# Streptomyces coelicolor SCO5590 (Uncharacterized protein)

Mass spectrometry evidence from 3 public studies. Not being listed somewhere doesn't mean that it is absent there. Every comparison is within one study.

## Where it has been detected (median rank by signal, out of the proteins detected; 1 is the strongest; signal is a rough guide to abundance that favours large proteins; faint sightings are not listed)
cultured cells | no. 840 of 1900 (3 studies, 700 to 1000)

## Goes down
strain 2H1I vs wild type, in Streptomyces coelicolor colonies grown on SFM agar: 2.2x (n=3)
strain 9H1A vs wild type, in Streptomyces coelicolor colonies grown on SFM agar: 2.6x (n=3)